Retinol dehydrogenase 12 (Rdh12) in Mus musculus

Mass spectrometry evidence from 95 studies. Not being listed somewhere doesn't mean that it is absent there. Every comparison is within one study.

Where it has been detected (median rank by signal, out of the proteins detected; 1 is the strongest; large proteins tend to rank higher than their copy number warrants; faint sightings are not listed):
* neural retina: no. 210 of 6200 (2 studies, 200 to 220)
* rod photoreceptors: no. 110 of 1100 (1 study)
* retina: no. 200 of 3000 (16 studies, middle half 170 to 400)
* lung neutrophils: no. 720 of 4000 (2 studies, 640 to 800)
* monocytic MDSCs: no. 500 of 1900 (1 study)
* cone photoreceptors: no. 410 of 1100 (1 study)
* blood myeloid cells: no. 1300 of 6000 (1 study)
* B cells: no. 1300 of 6000 (1 study)
* synovial fluid cells: no. 960 of 3100 (1 study)
* bone marrow neutrophils: no. 1100 of 4000 (3 studies, 940 to 1400)
* paw skin: no. 2000 of 6900 (2 studies, 1600 to 2500)
* marginal zone B cells: no. 1900 of 4900 (1 study)
* splenic marginal zone B cells: no. 1900 of 4900 (1 study)
* skin: no. 1900 of 5100 (2 studies, 1100 to 2800)
* stomach: no. 2500 of 7700 (3 studies, 2300 to 3600)
* Hoxb8-derived neutrophils: no. 1900 of 3900 (1 study)
* saliva: no. 1600 of 2700 (1 study)
* oocytes: no. 1900 of 3900 (3 studies, 1600 to 2100)
* 2-cell embryo: no. 1500 of 2200 (1 study)
* spleen B cells: no. 2500 of 5900 (2 studies, 1700 to 3400)
* MII oocytes: no. 2400 of 5200 (2 studies, 2100 to 2700)
* gastrocnemius muscle: no. 2300 of 4300 (2 studies, 1800 to 2800)
* oocytes and preimplantation embryos: no. 1800 of 2600 (1 study)
* back skin: no. 2200 of 3600 (1 study)
* forepaw: no. 2200 of 3500 (1 study)
* soleus muscle: no. 2600 of 5100 (2 studies)
* microglia: no. 3200 of 7400 (3 studies, 2500 to 6100)
* late 1-cell embryo: no. 2700 of 5200 (2 studies, 2600 to 2900)
* bone marrow: no. 3300 of 7600 (2 studies, 2900 to 3800)
* MIN6 cells: no. 3500 of 8300 (1 study)
* activated B cells: no. 3700 of 7800 (2 studies, 3400 to 4000)
* heart: no. 3000 of 5100 (2 studies, 2800 to 3200)
* blood basophils: no. 2500 of 3700 (1 study)
* spinal cord macrophages: no. 4000 of 8400 (1 study)
* full-grown oocytes: no. 2800 of 4200 (1 study)
* brown adipose tissue: no. 4000 of 7900 (1 study)
* thoracic aorta: no. 4100 of 7900 (1 study)
* brain: no. 3700 of 6400 (6 studies, 2100 to 4500)
* intestine: no. 4100 of 8000 (1 study)
* splenic red pulp macrophages: no. 3800 of 6400 (1 study)
* cerebral cortex: no. 3900 of 6600 (1 study)
* subcutaneous adipose tissue: no. 4500 of 8700 (1 study)
* T cells: no. 3700 of 5700 (2 studies, 2700 to 4800)
* spleen: no. 4500 of 8200 (4 studies, 1900 to 5800)
* bone marrow inflammatory monocytes: no. 4000 of 6700 (1 study)
* CD4+ T cells: no. 4300 of 7400 (3 studies, 4200 to 4800)
* preosteoclasts: no. 3800 of 5600 (1 study)
* AML cells: no. 3800 of 5600 (1 study)
* hippocampus: no. 4300 of 6800 (1 study)
* visceral adipose tissue: no. 4900 of 8700 (1 study)
* embryonic fibroblasts: no. 4900 of 8200 (3 studies, 4400 to 5200)
* γδT17 cells: no. 4200 of 6100 (1 study)
* forearm bone: no. 4300 of 6400 (1 study)
* CD8+ T cells: no. 4400 of 6500 (1 study)
* cultured microglia: no. 4600 of 7000 (1 study)
* hematopoietic progenitor cells: no. 4500 of 6600 (1 study)
* IMG microglial cells: no. 5600 of 8300 (1 study)

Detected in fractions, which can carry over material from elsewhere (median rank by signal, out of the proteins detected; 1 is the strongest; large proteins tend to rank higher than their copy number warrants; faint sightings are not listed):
* retina outer nuclear layer, outer nuclear layer: no. 120 of 3200 (1 study)
* retina photoreceptor segments, photoreceptor segments: no. 130 of 3000 (1 study)
* retina, membranes: no. 150 of 2600 (2 studies, 57 to 250)
* hippocampus, synaptosomes: no. 2400 of 8100 (1 study)
* bone marrow, membranes: no. 2600 of 8900 (1 study)

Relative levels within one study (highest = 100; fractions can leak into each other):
* MII oocytes 100, late 1-cell embryo 88, late 2-cell embryo 77, 4-cell embryo 77, down to blastocyst 16
* stomach 100, bone marrow 32, spleen 6, brain 4
* paw skin 100
* retina 100, rod photoreceptors 81, cone photoreceptors 20

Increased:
* splenic B cells from Cd23-cre mice activated for 24 h on CD40L-expressing feeder cells with IL-4 | Eif4a1 knockout vs wild type | 1.6x (n=3)
* splenic follicular B cells from mice, sorted and activated in culture with anti-IgM and IL-4 for 24 h | Myc knockout vs control | 1.7x (n=3)
* primary B cells from mouse lymph nodes, activated in culture | rapamycin vs no rapamycin, both with anti-IgM + anti-CD40 + IL-4 | 2.4x (n=3)
* mouse Ba/F3 cells expressing FLT3-ITD with the insertion in the juxtamembrane domain | quizartinib (24 h) vs untreated | 2.5x (n=4)
* mouse Ba/F3 cells expressing FLT3-ITD with the insertion in the tyrosine kinase domain | quizartinib (24 h) vs untreated | 1.7x (n=4)
* neutrophils differentiated from mouse Hoxb8 cells for 4 days vs mouse Hoxb8 cell-derived progenitors, before differentiation | day 4 neutrophils vs day 0 progenitors, control cells | quantified only in d4 control (n=3)
* oocytes isolated from mouse ovaries | postnatal day 15 vs day 10 | 3.3x (n=6)
* spleen of C57BL/6J mice | 4 weeks vs 1 week of age | 5x (n=10)

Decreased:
* primary B cells from mouse lymph nodes, activated in culture | LPS + IL-4 stimulation vs naive | 3.2x (n=3)
* primary B cells from mouse lymph nodes | activated vs naive | 11x (n=3)
* CD19+ B cells sorted from lymph nodes of adult C57BL/6 mice | LPS and IL-4 (24 h) vs naive | 2.6x (n=3)
* B cells purified from lymph nodes of adult C57BL/6 mice | anti-CD40 (40 h) vs naive | 1.9x (n=3)
* B cells purified from lymph nodes of adult C57BL/6 mice | anti-CD40 + IL-4 (40 h) vs naive | 5.9x (n=3)
* B cells purified from lymph nodes of adult C57BL/6 mice | anti-IgM (40 h) vs naive | 4.4x (n=3)
* B cells purified from lymph nodes of adult C57BL/6 mice | anti-IgM + anti-CD40 (40 h) vs naive | 6x (n=3); this study has 2 more such comparisons
* FACS-sorted blood progenitor cells from mice | GATA-2 -77 enhancer mutant vs wild type | 2x (n=3)
* brain of C57BL/6J mice | 4 weeks vs 1 week of age | 7.9x (n=9)
* CD8+ T cells from wild-type mice | CD3/CD28 stimulation for 48 h vs not stimulated, Foxk1 knockout | 2.4x (n=4)
* lung tissue of mice | bleomycin vs saline, in Vcan heterozygous mice | 1.5x (n=3)
* oocyte-like cells (mini-oocytes) induced in culture from mouse embryonic stem cells vs fully grown oocytes collected from ovaries of mice | 4F mini-oocytes (day 21) vs in vivo fully grown oocytes | 4x (n=3)
* oocyte-like cells (mini-oocytes) induced in culture from mouse embryonic stem cells vs fully grown oocytes collected from ovaries of mice | 8F mini-oocytes (day 21) vs in vivo fully grown oocytes | 4.5x (n=3)
* neural retina of mice | AdipoR1 knockout vs wild type | 1.9x (n=6)
* retinas of adult C57BL/6J mice | Rho P23H/WT retinitis pigmentosa model vs wild type | 2.1x (n=8)
* retina of dark-reared C57BL/6J mice at about postnatal day 37 | rd10 retinal degeneration vs wild type, both dark-reared | 1.7x (n=4)
* retinas of young adult C57BL/6J mice raised in the dark until P28 then in cyclic light | rd10 retinal degeneration vs wild type | 17x (n=6)
* retina of Oat mutant mouse line | Oat knockout vs heterozygous | 1.7x (n=4)

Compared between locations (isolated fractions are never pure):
* Mus musculus | cTECs vs mTECs | 1.7x lower (n=3)
* Mus musculus | thymus vs spleen | 5.2x lower (n=3)